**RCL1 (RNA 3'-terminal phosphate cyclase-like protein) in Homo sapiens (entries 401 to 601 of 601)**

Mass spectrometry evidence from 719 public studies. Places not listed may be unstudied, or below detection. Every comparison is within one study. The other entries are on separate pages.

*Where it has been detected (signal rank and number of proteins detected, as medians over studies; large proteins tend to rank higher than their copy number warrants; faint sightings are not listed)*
cardiac organoids	#4100 of 6600 (1 study)
choroid plexus organoids	#4000 of 6300 (1 study)
neurons	#3800 of 5800 (1 study)
HFFF2 cells	#4100 of 6700 (1 study)
SCaBER cells	#3700 of 5400 (1 study)
placenta barrier model	#4300 of 7000 (1 study)
Mast97 cells	#4800 of 8700 (1 study)
colorectal tumor	#4700 of 8000 (2 studies, 3600 to 5700)
MRC-5 cells (Homo sapiens with Simian adenovirus Y25 with Severe acute respiratory syndrome coronavirus 2)	#4000 of 5900 (1 study)
mesangial cells	#4300 of 6800 (1 study)
ovarian tumor	#4700 of 8100 (2 studies, 4100 to 5200)
HaCaT cells (Homo sapiens with Human alphaherpesvirus 1)	#4000 of 5800 (1 study)
valve interstitial cells	#4600 of 7600 (1 study)
DKFZ-BT66 cells	#3900 of 5700 (1 study)
A549-ACE2 cells (Homo sapiens with Severe acute respiratory syndrome-related coronavirus)	#4000 of 5700 (1 study)
AsPC-1 cells	#4300 of 6700 (1 study)
iPSC-derived neuronal cells	#4600 of 7600 (1 study)
colorectal adenoma	#4200 of 6300 (2 studies, 3500 to 5000)
MAST109 cells	#5000 of 8700 (1 study)
liver spheroids	#4100 of 5900 (1 study)
cultured breast cell line	#4500 of 6900 (1 study)
renal proximal tubular epithelial cells (Homo sapiens with BK polyomavirus)	#4700 of 7500 (1 study)
tumor	#4300 of 6200 (1 study)
renal proximal tubular epithelial cells	#4800 of 7500 (1 study)
melanoma	#4800 of 7300 (1 study)
hepatic stellate cells	#4500 of 6400 (1 study)
dermal microvascular endothelial cells	#4500 of 6500 (1 study)
lung tumor	#4600 of 6800 (2 studies, 4600 to 4700)
articular chondrocytes	#4800 of 7200 (1 study)
HFFF-TERT fibroblasts (Homo sapiens with human cytomegalovirus)	#4800 of 7300 (1 study)
pancreatic tumor	#5200 of 8200 (2 studies, 4900 to 5500)
microglia	#4900 of 7200 (1 study)
Ishikawa cells	#4700 of 6800 (1 study)
iPSC-derived dopaminergic neurons	#6000 of 8800 (1 study)

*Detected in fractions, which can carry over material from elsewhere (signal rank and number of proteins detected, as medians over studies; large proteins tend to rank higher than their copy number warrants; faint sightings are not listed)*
HEK293 cells, Sarkosyl-soluble fraction	#540 of 3300 (1 study)
foreskin fibroblasts, nucleus	#700 of 4500 (1 study)
U2OS cells, chromatin	#670 of 3600 (2 studies, 380 to 950)
IMR-90 cells, insoluble fraction	#950 of 7300 (1 study)
H1299 cells, nuclear inclusions	#650 of 3300 (1 study)
naive pluripotent stem cells, chromatin	#850 of 5600 (1 study)
U2OS cells, nucleus	#660 of 3100 (1 study)
RPE1 cells, chromatin	#930 of 4600 (1 study)
HCT116 cells, nucleus	#840 of 3500 (3 studies, 360 to 1000)
HEK293 cells, chromatin	#1000 of 4500 (1 study)
KBM-7 cells, chromatin	#920 of 3200 (1 study)
iPSC-derived cardiac fibroblast matrix, decellularized extracellular matrix	#1200 of 5700 (1 study)
HEK293F cells, nucleus	#1300 of 5100 (1 study)
metastatic melanoma tissue, extracellular vesicles	#1600 of 6000 (1 study)
fibroblasts, nucleus (Homo sapiens with Murine respirovirus)	#1700 of 6600 (1 study)
fibroblasts, nucleus	#1800 of 6600 (1 study)

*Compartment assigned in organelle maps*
nucleus	U2OS cells, NCI-H1568 cells, NCI-H1975 cells, NCI-H2009 cells, NCI-H727 cells, Flp-In 293 cells, SGBS adipocytes, SGBS preadipocytes, CFBE41o- cells
nucleus, including nucleolus	HCC827 cells, MCF7 cells, NCI-H322 cells, U251 cells

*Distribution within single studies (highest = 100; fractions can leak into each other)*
HCC2157 cells 100, HCC1599 cells 80, MDA-MB-468 cells 69, HCC1937 cells 62, down to MDA-MB-453 cells 55
RKO cells 100, induced pluripotent stem cells 71, HT-29 cells 49
KOPN-8 cells cell surface 100, BEL-1 cells cell surface 67, BV-173 cells cell surface 54, RS4;11 cells cell surface 39, down to SEM cells cell surface 16
HEL92.1.7 cells 100, HL-60 cells 90, UT-7 cells 89, ME-1 cells 87, down to PL-21 cells 40
A375 cells 100, SH-4 cells 97, G-361 cells 90, RPMI-7951 cells 78, down to SK-MEL-3 cells 49
KYSE-270 cells 100, SU.86.86 cells 93, TT cells 31, COR-L24 cells 24
induced pluripotent stem cells 100, iPSC-derived endothelial cells 23, HUVEC 19
HepG2 cells 100, HuH-6 cells 82, HLE cells 75, HLF cells 72, down to PLC/PRF/5 cells 31
K562 cells 100, Jurkat cells 85, BLM cells 79, SK-MEL-147 cells 75, down to NCI-H2030 cells 37
SW1990 cells 100, MIA PaCa-2 cells 66, HPAC cells 65, PANC-1 cells 44, down to Panc 10.05 cells 18
PH5CM-LTb1 cells 100, HepG2 cells 98, PH5CH-LTm cells 82, Huh-6 cells 80, down to PLC/PRF/5 cells 31
GIN28 cells 100, astrocytes 99, GIN8 cells 63, GIN31 cells 47
NIH:OVCAR-3 cells 100, ES-2 cells 98, A2780 cells 91, IGROV1 cells 85, down to KURAMOCHI cells 33
fractions of neural stem cells: nucleus 100, cytosol 29, whole 27
fractions of HEK293T cells: microsomes 100, REEP5-positive ER membrane vesicles 53, whole 52
fractions of HEK293T cells: SEC61b-positive ER membrane vesicles 100, microsomes 50, whole 33

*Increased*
human A1847 ovarian cancer cells | dBET6-resistant vs parental | 1.7-fold (n=4)
human A1847 ovarian cancer cells | thalidomide-degrader-resistant vs parental | 1.8-fold (n=4)
primary B cells isolated from human peripheral blood and cultured | EBV infection (4 days) vs uninfected | 1.7-fold (n=3)
primary B cells isolated from human peripheral blood and cultured | EBV infection (7 days) vs uninfected | 1.4-fold (n=3)
primary B cells isolated from human peripheral blood and cultured | EBV infection (14 days) vs uninfected | 1.3-fold (n=3)
primary chronic lymphocytic leukemia B cells from peripheral blood of patients, cultured ex vivo | 48 h after BCR stimulation vs before stimulation | 2-fold (n=6)
primary chronic lymphocytic leukemia B cells from peripheral blood of patients, cultured ex vivo | 96 h after BCR stimulation vs before stimulation | 2-fold (n=6)
extracellular vesicles isolated from the interstitium of human colon tissue | colon tumour vs non-tumour mucosa | 5.5-fold (n=10)
colon tissue from colorectal cancer patients | colorectal cancer tumor vs adjacent normal tissue | 1.7-fold (n=45)
laser-microdissected epithelial cells from human fallopian tube lesions and high-grade serous carcinoma | invasive carcinoma vs FOXJ1-negative epithelium | 1.8-fold (n=6)
human HFF-1 foreskin fibroblasts | HCMV infection (72 h) vs mock, in wild-type cells | 1.8-fold (n=4)
human induced pluripotent stem cells 201B7 vs human dermal fibroblasts HDF1388 in culture | iPSC 201B7 vs parental dermal fibroblasts | 2.9-fold (n=3)
formalin-fixed paraffin-embedded liver tissue from patients with hepatocellular carcinoma | lymphocyte-rich hepatocellular carcinoma vs adjacent normal tissue | 1.5-fold (n=13)
human MDA-MB-435 cells | CPYPP (10 µM, 24 h) vs untreated | 1.6-fold (n=2)
human NB1 neuroblastoma cells | ALKAL2 with lorlatinib vs ALKAL2 alone, 24 h | 1.6-fold (n=2)
human PANC-1 pancreatic cancer cells | PRLX-93936 (500 nM, 10 h) vs DMSO | 1.6-fold (n=3)
human POE Ewing sarcoma cells with doxycycline-inducible EWSR1-FLI1 shRNA | doxycycline-induced EWSR1-FLI1 knockdown vs untreated | 1.6-fold (n=3)
human induced pluripotent stem cell-derived retinal pigment epithelium monolayers | 48 h after enzymatic dissociation vs undissociated monolayer | 1.3-fold (n=3)
chromatin fraction of human U2OS cells | H2O2 (60 min) vs untreated | 1.7-fold (n=4)
human UM-Chor1 chordoma cells expressing Cas9 | TBXT-inhibiting DARPin D4 vs control DARPin E3_5, both with non-targeting sgRNA | 1.5-fold (n=3)

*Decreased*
human 22Rv1 prostate cancer cells vs human RWPE-1 benign prostate epithelial cells | 22Rv1 prostate cancer cells vs benign RWPE-1 cells, both in MEM | 1.6-fold (n=3)
chromatin fraction of human BLaER1 cells | 24 h after induction vs uninduced, both DMSO vehicle | 3.3-fold (n=3)
human cerebral organoids derived from stem cells | day 25 vs day 0 of differentiation | 1.6-fold (n=4)
human cerebral organoids derived from stem cells | day 43 vs day 0 of differentiation | 2.6-fold (n=4)
human cerebral organoids derived from stem cells | day 70 vs day 0 of differentiation | 3.1-fold (n=4)
human cerebral organoids derived from stem cells | day 120 vs day 0 of differentiation | 3.3-fold (n=4)
differentiated epithelial cells of human colon organoids grown in vitro vs stem cells of human colon organoids grown in vitro | differentiated cells vs stem cells | 1.6-fold (n=3)
human colorectal cancer patient-derived organoid cells | IKKα knockout vs wild type | quantified only in Wild type (n=3)
10-week cortical organoids differentiated from human induced pluripotent stem cells vs human induced pluripotent stem cells (UCLiOO017-A-1 line) | cortical organoids (IDMA medium) vs undifferentiated iPSCs | 7.4-fold (n=3)
10-week cortical organoids differentiated from human induced pluripotent stem cells vs human induced pluripotent stem cells (UCLiOO017-A-1 line) | cortical organoids (BrainPhys medium) vs undifferentiated iPSCs | 6.9-fold (n=3)
human neural stem cells differentiated in culture for 14 days vs human neural stem cells in culture | 14 days of differentiation (PBS) vs undifferentiated | 1.7-fold (n=3)
FACS-sorted erythroid cells from in vitro differentiation of human CD34+ hematopoietic stem and progenitor cells | orthochromatic stage vs polychromatophilic stage | 1.8-fold (n=4)
human gingival fibroblasts cultured in vitro | HSV-1 infection 36 h vs 0 h | 2.1-fold (n=3)
human gingival fibroblasts cultured in vitro | HSV-1 infection 48 h vs 0 h | 1.5-fold (n=3)
human gingival fibroblasts cultured in vitro | HSV-1 infection 72 h vs 0 h | 2-fold (n=3)
human HCC827 lung adenocarcinoma cells | gefitinib-resistant HCC827/GR vs parental HCC827 | 1.8-fold (n=3)
urea-soluble insoluble fraction of human HEK293 cells transfected with huntingtin exon 1 constructs | Httex1 72Q-GFP vs GFP alone | 1.7-fold (n=3)
human HEK-293 cells with a doxycycline-inducible GFP-TDP-43 wild type transgene | doxycycline induction of GFP-TDP-43 wild type vs uninduced | 1.6-fold (n=4)
human HEK293T cells | chronic heat stress 39 °C for 4 days vs 37 °C, Hsp90α knockout | 1.9-fold (n=3)
human HL-60 clone 15 cells | sodium butyrate (0.5 mM, 5 days) vs undifferentiated | 1.6-fold (n=4)
human HL-60 clone 15 cells | sodium butyrate plus IL-5 (5 days) vs undifferentiated | 1.8-fold (n=4)
human HT-1080 fibrosarcoma cells | miR-940 overexpression vs control pre-miR transfection | 2-fold (n=4)
human hTERT RPE-1 retinal pigment epithelial cells | ionizing radiation-induced senescence vs proliferating cells | 2.3-fold (n=4)
proliferative early-passage human IMR90 lung fibroblasts | DMAG-17 (3 days) vs untreated | 1.5-fold (n=3)
induced hepatocytes differentiated from human iPSCs in culture vs human induced pluripotent stem cells | induced hepatocytes vs iPSCs, both control | 2.2-fold (n=5)
human hiPSC-derived Ngn2-induced neurons vs human hiPSCs | Ngn2-induced neurons (18 days) vs hiPSCs | 3.9-fold (n=2)
H9 human embryonic stem cells differentiating into induced neurons by NGN2 induction | day 1 vs day 0 of neuronal differentiation | 1.7-fold (n=2)
H9 human embryonic stem cells differentiating into induced neurons by NGN2 induction | day 2 vs day 0 of neuronal differentiation | 2-fold (n=2)
H9 human embryonic stem cells differentiating into induced neurons by NGN2 induction | day 4 vs day 0 of neuronal differentiation | 2.1-fold (n=2)
H9 human embryonic stem cells differentiating into induced neurons by NGN2 induction | day 6 vs day 0 of neuronal differentiation | 2.3-fold (n=2); this study has 3 more such comparisons
human iPSC-derived NGN2-induced glial-free excitatory neurons (igNeurons) differentiated from iPSCs | 9 days of differentiation vs undifferentiated iPSCs | 3-fold (n=3)
human iPSC-derived NGN2-induced glial-free excitatory neurons (igNeurons) differentiated from iPSCs | day 40 neurons vs undifferentiated iPSCs | quantified only in iPSC day 0 (n=3)
human iPSC-derived cells carrying doxycycline-inducible NGN2, cultured feeder-free | day 7 of neuronal induction vs undifferentiated iPSCs | 2.1-fold (n=3)
human iPSC-derived cells carrying doxycycline-inducible NGN2, cultured feeder-free | day 14 of neuronal induction vs undifferentiated iPSCs | 1.8-fold (n=3)
human iPSC-derived cardiomyocytes | day 60 vs day 5 of maturation, cTnC D65A mutant | 7.8-fold (n=3)
human iPSC-derived endothelial cells vs human induced pluripotent stem cells | iPSC-derived endothelial cells (day 21) vs undifferentiated iPSCs | 3.5-fold (n=3)
human induced pluripotent stem cells differentiated into keratinocytes in culture | day 17 of differentiation vs day 0 | 2.7-fold (n=5)
human KOLF2.1J iPSCs differentiated into neurons in culture | day 7 of neuronal differentiation vs undifferentiated iPSCs | 2.2-fold (n=5)
human KOLF2.1J iPSCs differentiated into neurons in culture | day 10 of neuronal differentiation vs undifferentiated iPSCs | 3.8-fold (n=5)
human KOLF2.1J iPSCs differentiated into neurons in culture | day 14 of neuronal differentiation vs undifferentiated iPSCs | 4.1-fold (n=5)
human KOLF2.1J iPSCs differentiated into neurons in culture | day 21 of neuronal differentiation vs undifferentiated iPSCs | 4.2-fold (n=5)
human KOLF2.1J iPSCs differentiated into neurons in culture | day 28 of neuronal differentiation vs undifferentiated iPSCs | 6.5-fold (n=5)
human Ff-I01 iPSCs differentiated into hepatocyte-like cells in 2D culture | day 17 of differentiation vs day 0 iPSCs | 1.6-fold (n=2)
human Ff-I01 iPSCs differentiated into hepatocyte-like cells in 2D culture | day 21 of differentiation vs day 0 iPSCs | 1.7-fold (n=3)
human jejunal enteroids derived from adult stem cells | apical-out suspension culture vs Matrigel culture, both in differentiation medium for 6 days | 3.3-fold (n=4)
lysosomes isolated by Lyso-IP from human K562 CRISPRi cells (total lysosomal extract) | ATP6V1E1 knockdown vs non-targeting control | 1.9-fold (n=3)
fresh-frozen tumour tissue from patients with liver or bile duct cancers | hepatocellular carcinoma vs intrahepatic cholangiocarcinoma on normal liver | 7.1-fold (n=6)
human LUHMES cells differentiated towards neurons in culture | day 15 of differentiation vs day 0, wild type | 3.2-fold (n=3)
human MCF10A cells | TGF-β1 (10 days) vs untreated | 1.4-fold (n=2)
human MCF7 breast cancer cells | long-term estrogen-deprived (LTED) cells in their own estrogen-free medium vs parental cells in normal medium | 1.5-fold (n=3)
human MCF7 breast cancer cells | long-term estrogen deprivation vs parental regular medium | 1.8-fold (n=3)
human OV231 ovarian cancer cells | wheldone (1 µM, 24 h) vs DMSO | 1.9-fold (n=3)
human PaTu-8902 pancreatic cancer cells | 500 nM brequinar (24 h) vs DMSO | 1.3-fold (n=3)
human PaTu-8902 pancreatic cancer cells | 5 uM brequinar (24 h) vs DMSO | 2.1-fold (n=3)
human PaTu-8902 pancreatic cancer cells | 500 nM brequinar (7 days) vs DMSO | 2.6-fold (n=3)
human PaTu-8902 pancreatic cancer cells | 5 uM brequinar (7 days) vs DMSO | 3.3-fold (n=3)
human PaTu-8988T pancreatic cancer cells | 5 uM brequinar (24 h) vs DMSO | 2-fold (n=3)
human ReNcell neural stem cells differentiated into neurons | day 3 vs day 0 of neuronal induction, 2D culture | 1.7-fold (n=2)
human ReNcell neural stem cells differentiated into neurons | day 8 vs day 0 of neuronal induction, 2D culture | 2.3-fold (n=2)
human ReNcell neural stem cells differentiated into neurons | day 18 vs day 0 of neuronal induction, 2D culture | 2.2-fold (n=2)
human ReNcell neural stem cells differentiated into neurons | day 3 vs day 0 of neuronal induction, 3D culture | 1.7-fold (n=2)
human RPE1 cells arrested in G1 with palbociclib | palbociclib alone (enlarged) vs palbociclib plus Torin1 for 6 days | 1.4-fold (n=3)
human SH-SY5Y neuroblastoma cells | retinoic acid (7 days) vs vehicle | 1.8-fold (n=3)
human SH-SY5Y neuroblastoma cells | differentiated vs undifferentiated, wild type | 1.5-fold (n=3)
human SH-SY5Y neuroblastoma cells | FT671 vs DMSO, undifferentiated | 1.6-fold (n=3)
human SW620 colorectal cancer cells | oxaliplatin vs untreated, both with scramble siRNA | quantified only in siScramble (n=3)
human SW620 colorectal cancer cells | oxaliplatin vs untreated, both with OGT knockdown | 4.7-fold (n=3)
PMA-differentiated human THP-1 macrophages | MVA infection with cytosine arabinoside (12 h) vs mock-infected (12 h) | 1.4-fold (n=2)
PMA-differentiated human THP-1 macrophages vs human THP-1 cells | PMA-differentiated M0 macrophages vs undifferentiated THP-1 monocytes | 1.9-fold (n=3)
human U1 promonocytic cells latently infected with HIV-1 | DON vs untreated | 1.4-fold (n=3)
human U1 promonocytic cells latently infected with HIV-1 | DON plus prostratin vs untreated | 1.7-fold (n=3)
human U937 promonocytic cells | DON vs untreated | 1.6-fold (n=3)
human U937 promonocytic cells | DON plus prostratin vs untreated | 1.5-fold (n=3)
tissue-engineered human veins | reconditioning with whole blood vs decellularized | 1.4-fold (n=15)
human WI-38 fibroblast cells | aging vs control | 1.8-fold

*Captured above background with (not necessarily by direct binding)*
anti-V5 pull-downs from human A549 cells expressing doxycycline-induced V5-tagged proteins | V5-ATXN1 pull-down vs V5-EGFP pull-down, both after IFNα | quantified only in ATXN1 IFN (n=2)
GFP pull-downs from chromatin-enriched fractions of human cells | GFP-ELOF1 pull-down vs GFP alone, untreated | 5.4-fold (n=4)
GFP pull-downs from chromatin-enriched fractions of human cells | GFP-ELOF1 pull-down vs GFP alone, after UV | 3.6-fold (n=4)
GFP pull-downs from chromatin-enriched fractions of human cells | mutant GFP-ELOF1 pull-down vs GFP alone, untreated | 16-fold (n=4)
GFP pull-downs from chromatin-enriched fractions of human cells | mutant GFP-ELOF1 pull-down vs GFP alone, after UV | 11-fold (n=4)
RNA pull-downs from nuclear extract of human cultured cells | AMANZI G RNA pull-down vs sense control RNA pull-down | 2.1-fold (n=3)
Sid-bait resin pull-downs from human cultured cells | Sid bait pull-down vs resin without bait, untreated cells | 3.3-fold (n=3)
anti-CK1α immunoprecipitates from human cultured cells | wild-type (0 h) CK1α pull-down vs CK1α knockout | 2.6-fold (n=4)
BioID streptavidin pull-downs of BirA*-ARGLU1 from human Flp-In T-REx 293 cells vs streptavidin pull-downs of BirA* control from human Flp-In T-REx 293 cells | BirA*-ARGLU1 pull-down vs BirA* alone, both vehicle-treated | 22-fold (n=2)
tagged-bait pull-downs from human Flp-In T-REx 293 cells | ADAR1 p110 wild-type bait vs GFP control bait, interferon treated | quantified only in p110 WT IFN (n=3)
tagged-bait pull-downs from human Flp-In T-REx 293 cells | ADAR1 p150 wild-type bait vs GFP control bait, interferon treated | quantified only in p150 WT IFN (n=3)
anti-GFP pull-downs from human HCT116 cells | UTP4-GFP pull-down vs control | 8.3-fold (n=3)
anti-GFP pull-downs from human HCT116 cells | TSR1-GFP pull-down vs untagged control | 5.4-fold (n=3)
anti-GFP pull-downs from human HCT116 cells | PES1-GFP pull-down vs untagged control | 6-fold (n=5)
streptavidin-bead pull-downs from human HEK293T cell lysate | chromatosome (unmodified H1.2) pull-down vs empty beads | 13-fold (n=3)
anti-FLAG pull-downs from human HEK293T cells transfected with N-terminal Strep-Flag-tagged constructs | CEP70 CC1-2 fragment pull-down vs RAF1 control pull-down | 5.6-fold (n=6)
anti-FLAG pull-downs from human HEK293T cells | FLAG-SpCas9 wild type pull-down vs FLAG empty vector | 2.4-fold (n=3)
anti-FLAG pull-downs from nuclear extract of human induced pluripotent stem cells | MBD3-3xFLAG pull-down vs untagged control pull-down | quantified only in MBD3-FLAG (n=3)

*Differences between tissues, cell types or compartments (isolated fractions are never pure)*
Homo sapiens CD4+ T cells | nucleus vs cytosol, resting cells | 7.1-fold higher (n=3)
Homo sapiens cultured cells | nucleus vs cytoplasm in mock-infected cells | 130-fold higher (n=4)
Homo sapiens | cultured fibroblasts vs cultured keratinocytes | 1.9-fold lower (n=5)
Homo sapiens | fibroblasts vs iPSCs | 2-fold lower (n=3)
Homo sapiens foreskin fibroblasts | nuclear vs cytoplasmic fraction, mock-infected | quantified only in Nucleus mock (n=3)
Homo sapiens | HCT116 vs HCT15 cells, both with BSA vehicle | 1.9-fold higher (n=6)
Homo sapiens HEK293F cells | nuclear fraction vs cytoplasmic fraction | 17-fold higher (n=4)
human HEK293T cells expressing cleavable epitope-tagged REEP5 | microsomes vs cell lysate | 1.8-fold higher (n=3)
Homo sapiens | HepG2 cells vs PH5CH hepatocytes | 1.5-fold higher (n=3)
Homo sapiens | HT-29 cells vs iPSCs | 1.4-fold lower (n=3)
Homo sapiens | HUVECs vs iPSCs | 4.1-fold lower (n=3)
Homo sapiens | KURAMOCHI vs OVSAHO cells | 2.1-fold lower (n=6)
Homo sapiens | KURAMOCHI vs NIHOVCAR3 cells | 2.9-fold lower (n=6)
Homo sapiens | KURAMOCHI vs CAOV3 cells | 1.9-fold lower (n=6)
Homo sapiens | liver sinusoidal endothelial cells vs hepatocytes | 4.6-fold higher (n=3)
human neural stem cells | nucleus vs whole cell input | 3.6-fold higher (n=4)
human neural stem cells | nucleus vs cytosol | 3.4-fold higher (n=4)
Homo sapiens | PC3 vs 22RV1 cells, both vehicle controls in full medium | 1.6-fold higher (n=2)
Homo sapiens | RKO cells vs iPSCs | 1.4-fold higher (n=3)

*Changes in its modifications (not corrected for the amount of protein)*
K114 acetylation (Q9Y2P8): human HAP1 cells | HDAC3 knockout with catalytically inactive HDAC3 vs wild type | 1.4-fold higher (n=3)